# Drosophila melanogaster Aldose 1-epimerase (CG10467-RA) [Q9VRU1]

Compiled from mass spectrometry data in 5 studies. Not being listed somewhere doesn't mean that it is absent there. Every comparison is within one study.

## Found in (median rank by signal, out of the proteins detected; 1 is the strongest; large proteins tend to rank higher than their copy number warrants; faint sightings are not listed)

• S2R+ cells	#1500 of 4200 (1 study)
• testis	#1800 of 5700 (1 study)
• head	#1800 of 5300 (1 study)
• midgut	#1600 of 2400 (1 study)

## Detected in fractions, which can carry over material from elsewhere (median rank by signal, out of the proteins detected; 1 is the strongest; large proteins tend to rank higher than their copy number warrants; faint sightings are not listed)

• L2-4 cells, cytoplasm	#620 of 3300 (1 study)
• L2-4 cells, soluble nuclear extract	#790 of 3800 (1 study)
• L2-4 cells, chromatin	#1000 of 3400 (1 study)